# ttc4 (Tetratricopeptide repeat domain 4), Danio rerio

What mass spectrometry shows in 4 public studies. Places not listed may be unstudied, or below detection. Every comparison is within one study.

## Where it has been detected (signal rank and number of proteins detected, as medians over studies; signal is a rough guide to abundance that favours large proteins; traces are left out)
- PAC2 cells  rank 1800 of 6400 (1 study)
- sperm  rank 3000 of 4700 (1 study)
- liver  rank 3500 of 5200 (1 study)
- larval trunk  rank 3800 of 5700 (1 study)

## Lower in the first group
- day 18 (early stationary phase) vs day 7 (mid-exponential phase) [zebrafish PAC2 embryonic cell line cultured cells]: 1.6× (n=3)